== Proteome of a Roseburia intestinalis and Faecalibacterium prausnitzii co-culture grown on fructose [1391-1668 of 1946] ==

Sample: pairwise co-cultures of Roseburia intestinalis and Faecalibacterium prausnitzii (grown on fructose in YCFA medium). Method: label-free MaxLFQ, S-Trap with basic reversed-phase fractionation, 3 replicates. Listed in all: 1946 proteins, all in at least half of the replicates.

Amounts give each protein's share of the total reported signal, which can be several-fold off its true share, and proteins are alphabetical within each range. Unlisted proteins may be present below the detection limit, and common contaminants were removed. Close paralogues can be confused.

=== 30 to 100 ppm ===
WP_005922680.1 – hypothetical protein from Faecalibacterium prausnitzii
WP_005928426.1 – 3-phosphoshikimate 1-carboxyvinyltransferase from Faecalibacterium prausnitzii
WP_005928691.1 – GNAT family N-acetyltransferase from Faecalibacterium prausnitzii
WP_005928716.1 – HAD family phosphatase from Faecalibacterium prausnitzii
WP_005928852.1 – SDR family oxidoreductase from Faecalibacterium prausnitzii
WP_005928855.1 – ornithine carbamoyltransferase from Faecalibacterium prausnitzii
WP_005928914.1 – branched-chain amino acid aminotransferase from Faecalibacterium prausnitzii
WP_005928941.1 – toll/interleukin-1 receptor domain-containing protein from Faecalibacterium prausnitzii
WP_005928946.1 – DEAD/DEAH box helicase family protein from Faecalibacterium prausnitzii
WP_005929053.1 – YfcE family phosphodiesterase from Faecalibacterium prausnitzii
WP_005929062.1 – D-alanyl-D-alanine carboxypeptidase from Faecalibacterium prausnitzii
WP_005929212.1 – leucine-rich repeat domain-containing protein from Faecalibacterium prausnitzii
WP_005929247.1 – type III pantothenate kinase from Faecalibacterium prausnitzii
WP_005929314.1 – Bax inhibitor-1/YccA family protein from Faecalibacterium prausnitzii
WP_005929319.1 – ABC transporter ATP-binding protein from Faecalibacterium prausnitzii
WP_005929321.1 – ABC transporter permease subunit from Faecalibacterium prausnitzii
WP_005929329.1 – glycosyltransferase family 2 protein from Faecalibacterium prausnitzii
WP_005929368.1 – recombinase family protein from Faecalibacterium prausnitzii
WP_005929682.1 – hypothetical protein from Faecalibacterium prausnitzii
WP_005929771.1 – hypothetical protein from Faecalibacterium prausnitzii
WP_005929847.1 – BREX-1 system adenine-specific DNA-methyltransferase PglX from Faecalibacterium prausnitzii
WP_005930007.1 – alanine racemase from Faecalibacterium prausnitzii
WP_005930064.1 – PASTA domain-containing protein from Faecalibacterium prausnitzii
WP_005930169.1 – transcription-repair coupling factor from Faecalibacterium prausnitzii
WP_005930185.1 – pyridoxal phosphate-dependent aminotransferase from Faecalibacterium prausnitzii
WP_005930230.1 – serine hydrolase from Faecalibacterium prausnitzii
WP_005930493.1 – hypothetical protein from Faecalibacterium prausnitzii
WP_005930520.1 – TIGR00730 family Rossman fold protein from Faecalibacterium prausnitzii
WP_005930935.1 – excinuclease ABC subunit UvrB from Faecalibacterium prausnitzii
WP_005931024.1 – M23 family metallopeptidase from Faecalibacterium prausnitzii
WP_005931111.1 – glycosyltransferase family 2 protein from Faecalibacterium prausnitzii
WP_005931146.1 – citrate synthase from Faecalibacterium prausnitzii
WP_005931199.1 – glutamate racemase from Faecalibacterium prausnitzii
WP_005931448.1 – PAC domain protein from Faecalibacterium prausnitzii
WP_005931596.1 – recombination protein RecR from Faecalibacterium prausnitzii
WP_005931641.1 – 6-phospho-beta-glucosidase from Faecalibacterium prausnitzii
WP_005931740.1 – Fic family protein from Faecalibacterium prausnitzii
WP_005931791.1 – amino acid ABC transporter ATP-binding protein from Faecalibacterium prausnitzii
WP_005932271.1 – D-2-hydroxyacid dehydrogenase from Faecalibacterium prausnitzii
WP_005932373.1 – DUF975 family protein from Faecalibacterium prausnitzii
WP_005932585.1 – AAA family ATPase from Faecalibacterium prausnitzii
WP_005932640.1 – sugar phosphate isomerase/epimerase from Faecalibacterium prausnitzii
WP_005932727.1 – glutamate 5-kinase from Faecalibacterium prausnitzii
WP_005932843.1 – HAD family phosphatase from Faecalibacterium prausnitzii
WP_005932967.1 – carboxynorspermidine decarboxylase from Faecalibacterium prausnitzii
WP_005932972.1 – aminotransferase class I/II-fold pyridoxal phosphate-dependent enzyme from Faecalibacterium prausnitzii
WP_005933024.1 – amidohydrolase family protein from Faecalibacterium prausnitzii
WP_005933111.1 – DNA topoisomerase from Faecalibacterium prausnitzii
WP_005933129.1 – hypothetical protein from Faecalibacterium prausnitzii
WP_005933132.1 – bifunctional oligoribonuclease/PAP phosphatase NrnA from Faecalibacterium prausnitzii
WP_005933185.1 – gamma-glutamyl-gamma-aminobutyrate hydrolase family protein from Faecalibacterium prausnitzii
WP_005933375.1 – hypothetical protein from Faecalibacterium prausnitzii
WP_005933423.1 – hypothetical protein from Faecalibacterium prausnitzii
WP_005933430.1 – single-stranded-DNA-specific exonuclease RecJ from Faecalibacterium prausnitzii
WP_005933432.1 – bifunctional (p)ppGpp synthetase/guanosine-3',5'-bis(diphosphate) 3'-pyrophosphohydrolase from Faecalibacterium prausnitzii
WP_005933436.1 – D-tyrosyl-tRNA(Tyr) deacylase from Faecalibacterium prausnitzii
WP_005933443.1 – coproporphyrinogen dehydrogenase HemZ from Faecalibacterium prausnitzii
WP_005933507.1 – cation:proton antiporter from Faecalibacterium prausnitzii
WP_005933828.1 – phosphatase from Faecalibacterium prausnitzii
WP_005934317.1 – UDP-N-acetylmuramate dehydrogenase from Faecalibacterium prausnitzii
WP_005934383.1 – DNA mismatch repair endonuclease MutL from Faecalibacterium prausnitzii
WP_005934391.1 – endonuclease III from Faecalibacterium prausnitzii
WP_005934432.1 – ROK family protein from Faecalibacterium prausnitzii
WP_005934485.1 – CYTH domain-containing protein from Faecalibacterium prausnitzii
WP_005934504.1 – DUF1858 domain-containing protein from Faecalibacterium prausnitzii
WP_005934515.1 – hypothetical protein from Faecalibacterium prausnitzii
WP_005934582.1 – alpha/beta fold hydrolase from Faecalibacterium prausnitzii
WP_005934643.1 – twin-arginine translocase TatA/TatE family subunit from Faecalibacterium prausnitzii
WP_005934683.1 – helix-turn-helix domain-containing protein from Faecalibacterium prausnitzii
WP_005934694.1 – hypothetical protein from Faecalibacterium prausnitzii
WP_005934771.1 – type I restriction endonuclease subunit R from Faecalibacterium prausnitzii
WP_005934848.1 – anaerobic ribonucleoside-triphosphate reductase from Faecalibacterium prausnitzii
WP_005934866.1 – Holliday junction branch migration DNA helicase RuvB from Faecalibacterium prausnitzii
WP_005934872.1 – VOC family protein from Faecalibacterium prausnitzii
WP_005934882.1 – CDP-diacylglycerol--glycerol-3-phosphate 3-phosphatidyltransferase from Faecalibacterium prausnitzii
WP_005934926.1 – Nif3-like dinuclear metal center hexameric protein from Faecalibacterium prausnitzii
WP_005934930.1 – signal recognition particle protein from Faecalibacterium prausnitzii
WP_005934943.1 – sugar ABC transporter permease from Faecalibacterium prausnitzii
WP_005934956.1 – acyl--CoA ligase from Faecalibacterium prausnitzii
WP_005934993.1 – nicotinate-nucleotide--dimethylbenzimidazole phosphoribosyltransferase from Faecalibacterium prausnitzii
WP_005935028.1 – ABC transporter ATP-binding protein from Faecalibacterium prausnitzii
WP_005935137.1 – glycosyltransferase from Faecalibacterium prausnitzii
WP_005935238.1 – ATP-binding cassette domain-containing protein from Faecalibacterium prausnitzii
WP_005935569.1 – Holliday junction resolvase RuvX from Faecalibacterium prausnitzii
WP_005935595.1 – hypothetical protein from Faecalibacterium prausnitzii
WP_005936003.1 – ABC transporter ATP-binding protein from Faecalibacterium prausnitzii
WP_005936402.1 – ABC transporter substrate-binding protein from Faecalibacterium prausnitzii
WP_005936477.1 – HlyC/CorC family transporter from Faecalibacterium prausnitzii
WP_005936481.1 – sporulation protein SpoIID from Faecalibacterium prausnitzii
WP_005936523.1 – Lrp/AsnC family transcriptional regulator from Faecalibacterium prausnitzii
WP_005936589.1 – hypothetical protein from Faecalibacterium prausnitzii
WP_005936598.1 – AAA family ATPase from Faecalibacterium prausnitzii
WP_006855133.1 – hypothetical protein from Roseburia intestinalis
WP_006855134.1 – hypothetical protein from Roseburia intestinalis
WP_006855137.1 – hypothetical protein from Roseburia intestinalis
WP_006855185.1 – hypothetical protein from Roseburia intestinalis
WP_006855200.1 – C40 family peptidase from Roseburia intestinalis
WP_006855228.1 – YegS/Rv2252/BmrU family lipid kinase from Roseburia intestinalis
WP_006855231.1 – RNase adapter RapZ from Roseburia intestinalis
WP_006855248.1 – histidinol-phosphate transaminase from Roseburia intestinalis
WP_006855258.1 – dCMP deaminase family protein from Roseburia intestinalis
WP_006855285.1 – fibronectin type III domain protein from Roseburia intestinalis
WP_006855348.1 – NfeD family protein from Roseburia intestinalis
WP_006855357.1 – 3-deoxy-7-phosphoheptulonate synthase from Roseburia intestinalis
WP_006855389.1 – hypothetical protein from Roseburia intestinalis
WP_006855392.1 – HAMP domain-containing histidine kinase from Roseburia intestinalis
WP_006855412.1 – amidohydrolase from Roseburia intestinalis
WP_006855522.1 – biosynthetic-type acetolactate synthase large subunit from Roseburia intestinalis
WP_006855666.1 – hypothetical protein from Roseburia intestinalis
WP_006855720.1 – cyclic nucleotide-binding protein from Roseburia intestinalis
WP_006855768.1 – glycoside hydrolase family 27 protein from Roseburia intestinalis
WP_006855774.1 – ABC transporter substrate-binding protein from Roseburia intestinalis
WP_006855851.1 – DUF4190 domain-containing protein from Roseburia intestinalis
WP_006855867.1 – GntR family transcriptional regulator from Roseburia intestinalis
WP_006855868.1 – 4-(cytidine 5'-diphospho)-2-C-methyl-D-erythritol kinase from Roseburia intestinalis
WP_006855872.1 – UDP-N-acetylmuramoyl-L-alanine--D-glutamate ligase from Roseburia intestinalis
WP_006855883.1 – glycosyltransferase family 2 protein from Roseburia intestinalis
WP_006855898.1 – ABC transporter ATP-binding protein from Roseburia intestinalis
WP_006855905.1 – hypothetical protein from Roseburia intestinalis
WP_006855913.1 – glycosyltransferase family 2 protein from Roseburia intestinalis
WP_006855920.1 – SAM-dependent methyltransferase from Roseburia intestinalis
WP_006855944.1 – methyl-accepting chemotaxis protein from Roseburia intestinalis
WP_006855962.1 – tRNA (N6-isopentenyl adenosine(37)-C2)-methylthiotransferase MiaB from Roseburia intestinalis
WP_006856013.1 – altronate dehydratase from Roseburia intestinalis
WP_006856054.1 – DUF370 domain-containing protein from Roseburia intestinalis
WP_006856057.1 – 30S ribosomal protein S12 methylthiotransferase RimO from Roseburia intestinalis
WP_006856143.1 – citrate/2-methylcitrate synthase from Roseburia intestinalis
WP_006856186.1 – kappa-carrageenase from Roseburia intestinalis
WP_006856270.1 – hypothetical protein from Roseburia intestinalis
WP_006856359.1 – energy-coupling factor transporter ATPase from Roseburia intestinalis
WP_006856403.1 – UDP-N-acetylmuramoyl-tripeptide--D-alanyl-D-alanine ligase from Roseburia intestinalis
WP_006856411.1 – methionyl aminopeptidase from Roseburia intestinalis
WP_006856509.1 – esterase from Roseburia intestinalis
WP_006856553.1 – hypothetical protein from Roseburia intestinalis
WP_006856580.1 – stage 0 sporulation family protein from Roseburia intestinalis
WP_006856618.1 – methyl-accepting chemotaxis protein from Roseburia intestinalis
WP_006856623.1 – sugar ABC transporter permease from Roseburia intestinalis
WP_006856638.1 – glycosyltransferase from Roseburia intestinalis
WP_006856640.1 – NAD-dependent epimerase/dehydratase family protein from Roseburia intestinalis
WP_006856641.1 – methyltransferase domain-containing protein from Roseburia intestinalis
WP_006856677.1 – glycosyltransferase family 2 protein from Roseburia intestinalis
WP_006856679.1 – NAD-dependent epimerase/dehydratase family protein from Roseburia intestinalis
WP_006856687.1 – ABC transporter ATP-binding protein from Roseburia intestinalis
WP_006856776.1 – ATP-binding cassette domain-containing protein from Roseburia intestinalis
WP_006856795.1 – PKD domain-containing protein from Roseburia intestinalis
WP_006856970.1 – FtsX-like permease family protein from Roseburia intestinalis
WP_006856981.1 – chorismate synthase from Roseburia intestinalis
WP_006857019.1 – carboxynorspermidine decarboxylase from Roseburia intestinalis
WP_006857064.1 – deoxyribonuclease IV from Roseburia intestinalis
WP_006857087.1 – methionine--tRNA ligase from Roseburia intestinalis
WP_006857211.1 – MogA/MoaB family molybdenum cofactor biosynthesis protein from Roseburia intestinalis
WP_006857212.1 – sulfurtransferase-like selenium metabolism protein YedF from Roseburia intestinalis
WP_006857569.1 – NINE protein from Roseburia intestinalis
WP_006857589.1 – flagellar M-ring protein FliF from Roseburia intestinalis
WP_006857650.1 – polyprenyl synthetase family protein from Roseburia intestinalis
WP_006857655.1 – DNA repair protein RecN from Roseburia intestinalis
WP_006857663.1 – ABC transporter ATP-binding protein from Roseburia intestinalis
WP_006857743.1 – tRNA uridine-5-carboxymethylaminomethyl(34) synthesis enzyme MnmG from Roseburia intestinalis
WP_006857745.1 – two-component sensor histidine kinase from Roseburia intestinalis
WP_006857746.1 – response regulator transcription factor from Roseburia intestinalis
WP_006857770.1 – ATP synthase F1 subunit epsilon from Roseburia intestinalis
WP_006857772.1 – ATP synthase F1 subunit gamma from Roseburia intestinalis
WP_006857775.1 – F0F1 ATP synthase subunit B from Roseburia intestinalis
WP_006857925.1 – cysteine desulfurase from Roseburia intestinalis
WP_006857933.1 – 5'-methylthioadenosine/S-adenosylhomocysteine nucleosidase from Roseburia intestinalis
WP_006857952.1 – phosphoenolpyruvate--protein phosphotransferase from Roseburia intestinalis
WP_006858022.1 – cytidine deaminase from Roseburia intestinalis
WP_006858049.1 – OadG family protein from Roseburia intestinalis
WP_006858121.1 – type I restriction-modification system subunit M from Roseburia intestinalis
WP_006858263.1 – UDP-glucose--hexose-1-phosphate uridylyltransferase from Roseburia intestinalis
WP_006858268.1 – hypothetical protein from Roseburia intestinalis
WP_006858274.1 – glycoside hydrolase family 43 protein from Roseburia intestinalis
WP_006858279.1 – sugar ABC transporter permease from Roseburia intestinalis
WP_006858332.1 – YggS family pyridoxal phosphate-dependent enzyme from Roseburia intestinalis
WP_006858349.1 – pyrimidine-nucleoside phosphorylase from Roseburia intestinalis
WP_006858404.1 – acetylglutamate kinase from Roseburia intestinalis
WP_006858489.1 – FAD-dependent oxidoreductase from Roseburia intestinalis
WP_006858541.1 – signal recognition particle protein from Roseburia intestinalis
WP_006858543.1 – ribonuclease III from Roseburia intestinalis
WP_006858577.1 – DNA polymerase I from Roseburia intestinalis
WP_006858612.1 – tRNA (adenosine(37)-N6)-threonylcarbamoyltransferase complex ATPase subunit type 1 TsaE from Roseburia intestinalis
WP_006858615.1 – tRNA (adenosine(37)-N6)-threonylcarbamoyltransferase complex transferase subunit TsaD from Roseburia intestinalis
WP_006858620.1 – magnesium transporter from Roseburia intestinalis
WP_006858630.1 – tRNA (adenosine(37)-N6)-threonylcarbamoyltransferase complex dimerization subunit type 1 TsaB from Roseburia intestinalis
WP_006858633.1 – hypothetical protein from Roseburia intestinalis
WP_006858834.1 – aspartate--tRNA(Asn) ligase from Roseburia intestinalis
WP_006858896.1 – 2-isopropylmalate synthase from Roseburia intestinalis
WP_006858972.1 – extracellular solute-binding protein from Roseburia intestinalis
WP_006858988.1 – 4-alpha-glucanotransferase from Roseburia intestinalis
WP_006859004.1 – endonuclease MutS2 from Roseburia intestinalis
WP_006859068.1 – DNA gyrase subunit B from Roseburia intestinalis
WP_006859087.1 – ABC transporter permease from Roseburia intestinalis
WP_006859152.1 – zinc metallopeptidase from Roseburia intestinalis
WP_006859343.1 – alanine racemase from Roseburia intestinalis
WP_006859603.1 – serine hydrolase from Roseburia intestinalis
WP_006859632.1 – transcription elongation factor GreA from Roseburia intestinalis
WP_008396523.1 – cardiolipin synthase from Faecalibacterium prausnitzii
WP_015520549.1 – cation-translocating P-type ATPase from Roseburia intestinalis
WP_015520639.1 – septum site-determining protein MinC from Roseburia intestinalis
WP_015520727.1 – ATP phosphoribosyltransferase from Roseburia intestinalis
WP_015520760.1 – FAD-dependent thymidylate synthase from Roseburia intestinalis
WP_015560075.1 – aminotransferase class I/II-fold pyridoxal phosphate-dependent enzyme from Roseburia intestinalis
WP_022111760.1 – nucleoside kinase from Roseburia intestinalis
WP_022112191.1 – response regulator transcription factor from Roseburia intestinalis
WP_022112291.1 – alpha-mannosidase from Roseburia intestinalis
WP_022112608.1 – coproporphyrinogen dehydrogenase HemZ from Roseburia intestinalis
WP_022113162.1 – hypothetical protein from Roseburia intestinalis
WP_022113273.1 – sugar ABC transporter permease from Roseburia intestinalis
WP_035393213.1 – hypothetical protein from Faecalibacterium prausnitzii
WP_035393230.1 – hypothetical protein from Faecalibacterium prausnitzii
WP_035393378.1 – response regulator transcription factor from Faecalibacterium prausnitzii
WP_035393394.1 – aminoacyl-tRNA hydrolase from Faecalibacterium prausnitzii
WP_035393427.1 – acetyltransferase from Faecalibacterium prausnitzii
WP_035393624.1 – DUF1835 domain-containing protein from Faecalibacterium prausnitzii
WP_035393658.1 – RluA family pseudouridine synthase from Faecalibacterium prausnitzii
WP_035393775.1 – histidine phosphatase family protein from Faecalibacterium prausnitzii
WP_035393799.1 – ATP-binding protein from Faecalibacterium prausnitzii
WP_035393996.1 – 16S rRNA (adenine(1518)-N(6)/adenine(1519)-N(6))-dimethyltransferase RsmA from Faecalibacterium prausnitzii
WP_035394041.1 – ribosome small subunit-dependent GTPase A from Faecalibacterium prausnitzii
WP_035394230.1 – TetR family transcriptional regulator from Faecalibacterium prausnitzii
WP_035394341.1 – AraC family transcriptional regulator from Faecalibacterium prausnitzii
WP_035394385.1 – ACT domain-containing protein from Faecalibacterium prausnitzii
WP_035394404.1 – PASTA domain-containing protein from Faecalibacterium prausnitzii
WP_035394420.1 – DUF2961 domain-containing protein from Faecalibacterium prausnitzii
WP_035394516.1 – polysaccharide biosynthesis protein from Faecalibacterium prausnitzii
WP_035394624.1 – heat-inducible transcription repressor HrcA from Faecalibacterium prausnitzii
WP_035394629.1 – LysR family transcriptional regulator from Faecalibacterium prausnitzii
WP_035394849.1 – glycosyl transferase from Faecalibacterium prausnitzii
WP_035394859.1 – carbohydrate ABC transporter substrate-binding protein from Faecalibacterium prausnitzii
WP_035395021.1 – sugar kinase from Faecalibacterium prausnitzii
WP_044998441.1 – SGNH/GDSL hydrolase family protein from Roseburia intestinalis
WP_044998471.1 – 3-hydroxyacyl-ACP dehydratase FabZ from Roseburia intestinalis
WP_044998484.1 – DUF1846 domain-containing protein from Roseburia intestinalis
WP_044998573.1 – tRNA 2-thiouridine(34) synthase MnmA from Roseburia intestinalis
WP_044998615.1 – GNAT family N-acetyltransferase from Roseburia intestinalis
WP_044998653.1 – tagaturonate reductase from Roseburia intestinalis
WP_044999101.1 – FlgN protein from Roseburia intestinalis
WP_044999186.1 – beta-mannanase from Roseburia intestinalis
WP_044999396.1 – endopeptidase La from Roseburia intestinalis
WP_044999411.1 – DNA mismatch repair protein MutS from Roseburia intestinalis
WP_044999445.1 – chromosome segregation protein SMC from Roseburia intestinalis
WP_050762765.1 – helix-turn-helix transcriptional regulator from Faecalibacterium prausnitzii
WP_055193106.1 – 1-deoxy-D-xylulose-5-phosphate reductoisomerase from Roseburia intestinalis
WP_082210776.1 – alpha/beta hydrolase from Faecalibacterium prausnitzii
WP_082241366.1 – transcription antitermination factor NusB from Roseburia intestinalis
WP_097770577.1 – cyclodeaminase/cyclohydrolase family protein from Faecalibacterium prausnitzii
WP_097771956.1 – NAD-dependent DNA ligase LigA from Faecalibacterium prausnitzii
WP_097771968.1 – NAD(+)/NADH kinase from Faecalibacterium prausnitzii
WP_099357172.1 – hypothetical protein from Faecalibacterium prausnitzii
WP_099357177.1 – ABC transporter ATP-binding protein from Faecalibacterium prausnitzii
WP_099357178.1 – ABC transporter ATP-binding protein from Faecalibacterium prausnitzii
WP_099357187.1 – uracil-xanthine permease from Faecalibacterium prausnitzii
WP_099357214.1 – glycoside hydrolase family 13 protein from Faecalibacterium prausnitzii
WP_099357218.1 – M23 family metallopeptidase from Faecalibacterium prausnitzii
WP_099357222.1 – MazG family protein from Faecalibacterium prausnitzii
WP_099357252.1 – exonuclease domain-containing protein from Faecalibacterium prausnitzii
WP_099357268.1 – hypothetical protein from Faecalibacterium prausnitzii
WP_099357272.1 – HAMP domain-containing histidine kinase from Faecalibacterium prausnitzii
WP_099357276.1 – gluconolactonase from Faecalibacterium prausnitzii
WP_099357296.1 – FtsX-like permease family protein from Faecalibacterium prausnitzii
WP_099357315.1 – signaling protein consisting of a modified GGDEF domain and a DHH domain protein from Faecalibacterium prausnitzii
WP_099357326.1 – UvrD-helicase domain-containing protein from Faecalibacterium prausnitzii
WP_099357327.1 – endolytic transglycosylase MltG from Faecalibacterium prausnitzii
WP_099357336.1 – insulinase family protein from Faecalibacterium prausnitzii
WP_099357344.1 – hypothetical protein from Faecalibacterium prausnitzii
WP_099357354.1 – DNA-binding protein from Faecalibacterium prausnitzii
WP_117533470.1 – XRE family transcriptional regulator from Faecalibacterium prausnitzii
WP_134523055.1 – glycosyl transferase from Roseburia intestinalis
WP_134523139.1 – glycoside hydrolase family 65 protein from Roseburia intestinalis
WP_134523241.1 – ABC transporter ATP-binding protein from Roseburia intestinalis
WP_134523274.1 – ABC-F family ATP-binding cassette domain-containing protein from Roseburia intestinalis
WP_134523328.1 – proline--tRNA ligase from Roseburia intestinalis
WP_134523360.1 – [FeFe] hydrogenase H-cluster radical SAM maturase HydG from Roseburia intestinalis
WP_134523385.1 – ABC transporter substrate-binding protein from Roseburia intestinalis
WP_134523414.1 – Nodulation protein Z (NodZ) from Roseburia intestinalis
WP_134523462.1 – hypothetical protein from Roseburia intestinalis
WP_134523464.1 – extracellular solute-binding protein from Roseburia intestinalis
WP_134523553.1 – family 43 glycosylhydrolase from Roseburia intestinalis